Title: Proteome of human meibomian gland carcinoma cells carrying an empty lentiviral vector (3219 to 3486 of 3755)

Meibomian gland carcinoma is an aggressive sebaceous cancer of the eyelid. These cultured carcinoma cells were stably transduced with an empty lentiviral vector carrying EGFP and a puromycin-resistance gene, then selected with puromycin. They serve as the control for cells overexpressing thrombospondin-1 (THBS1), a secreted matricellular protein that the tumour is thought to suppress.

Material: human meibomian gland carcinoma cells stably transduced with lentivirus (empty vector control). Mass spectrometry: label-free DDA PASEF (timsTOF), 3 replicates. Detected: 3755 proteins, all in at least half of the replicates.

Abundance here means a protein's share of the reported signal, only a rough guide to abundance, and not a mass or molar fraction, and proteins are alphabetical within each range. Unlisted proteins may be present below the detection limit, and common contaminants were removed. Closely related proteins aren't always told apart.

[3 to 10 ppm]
AACS; ABCB7; ABHD16A; ABR; ABRAXAS2; ACSF2; ADAM17; AHCTF1; AKTIP; ALG9; AMPD3; AQR; ARAP1; ARHGAP22; ARHGAP5; ARL8A; ARMC1; ATG4B; ATP6V1G1; ATXN3; B4GALT1; BABAM2; BLOC1S3; BLTP3A; BNIP3L.
BORCS6; C1orf198; C6orf120; CALCOCO1; CASP7; CC2D1A; CCNT1; CCPG1; CD109; CDC23; CDH11; CDK12; CDK5; CETN2; CHAMP1; CHD3; CHLSN; CISD1; CLPTM1L; CNST; CNTN1; COA7; COMMD6; COMP; CPSF3.
CRELD1; CRNKL1; CSTF3; CUL7; DCUN1D5; DHRS7B; DHX16; DIAPH3; DIS3L2; DNAJC2; DNAJC21; DNMBP; EBNA1BP2; EDC3; EDEM3; EHBP1L1; EPS8L2; FAM111A; FARP2; FCHO2; FRYL; GATAD2A; GLT8D1; GLUL; GNA14.
GOLGA1; GOLM1; GOLM2; GPAA1; GPHN; GPKOW; GTF3C1; GTF3C5; H2BC11; HEATR3; HS1BP3; HTT; IKBKB; IMPACT; IRGQ; ITGBL1; KCNMA1; KIAA0586; KIF1C; KIFAP3; LCLAT1; LDB1; LEO1; LRRN4CL; LRSAM1.
LSM14A; LTBP1; LUC7L3; LYRM7; MAP3K7; MARK3; MCMBP; METTL3; MFN1; MICALL1; MICU1; MMAB; MMP2; MOCS3; MORF4L2; MRPL11; MRPS30; MTIF2; MYH3; MYL6B; NAA20; NADK2; NAXE; NCDN; NCKIPSD.
NDC1; NDUFA4; NDUFAF1; NDUFB6; NECAP1; NFASC; NFKBIB; NFXL1; NGDN; NMNAT1; NOB1; NOC4L; NOLC1; NT5C; NUDT15; NUDT4B; OGFOD1; OSBPL1A; PALS2; PARG; PATL1; PBLD; PBRM1; PCM1; PEF1.
PHF5A; PIEZO1; PIK3R4; PIPSL; PLA2G4A; POFUT2; POLR1A; POLR2C; PPP1R12C; PPP1R21; PPP2R5E; PPP3CB; PREPL; PRP4K; PRRC2B; PRRX2; PSD3; PSMG1; PTCD3; PTGR2; PTPN9; PURB; PUS7; PYM1; QSOX1.
RAB12; RAB29; RABEP1; RABEP2; RAD21; RAD23A; RANBP6; RARS2; REEP3; RETREG2; RFC4; RICTOR; RING1; RIPK2; RNMT; RPLP1; RRP1B; RSF1; RUNX2; RXRB; SBF1; SCD5; SCYL2; SELENOF; SELENOH.
SERINC3; SGTB; SH3BP5L; SHPK; SIN3A; SLC12A2; SLC12A6; SLC16A4; SLC25A4; SLC25A46; SLC44A1; SLC7A11; SLC8A1; SLMAP; SMAD2; SMN1; SNX29; SRD5A3; SRXN1; SSU72; STAT5B; STAU2; STX18; SUGP2; TACC1.
TBC1D5; TBCE; TBRG4; TCF25; TEX10; TFCP2; TFIP11; TGFBR1; THOC5; THTPA; TKFC; TMCO1; TMEM201; TMEM87A; TMF1; TRAPPC3; TRAPPC9; TTC39C; UAP1L1; UBASH3B; UBE2L6; UBR2; UBR5; UBR7; UGGT2.
UNC119B; URM1; USE1; USP10; USP25; VASN; VAV2; VMA21; VMP1; VPS18; VPS39; VPS50; WASH3P; WDR59; XAB2; XPNPEP3; YME1L1; ZNF185.